## Chlorocebus sabaeus ACADS (Acyl-CoA dehydrogenase short chain)

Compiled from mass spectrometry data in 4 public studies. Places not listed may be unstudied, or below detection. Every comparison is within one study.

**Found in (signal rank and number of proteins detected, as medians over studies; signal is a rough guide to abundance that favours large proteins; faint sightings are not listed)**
- Vero E6 cells; no. 2000 of 6100 (1 study)
- COS-7 cells; no. 2300 of 7900 (1 study)
- Vero E6 cells (Chlorocebus sabaeus with Severe acute respiratory syndrome coronavirus 2); no. 2000 of 4400 (3 studies, 1400 to 2500)